Mus musculus Mastermind-like domain-containing protein 1 (Mamld1)

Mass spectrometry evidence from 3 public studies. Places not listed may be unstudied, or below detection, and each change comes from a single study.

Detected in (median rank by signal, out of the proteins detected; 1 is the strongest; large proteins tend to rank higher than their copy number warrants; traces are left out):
MIN6 cells  #4900 of 8300 (1 study)
spinal cord stem cell cultures  #5300 of 7700 (1 study)
ovary  #5300 of 7900 (1 study)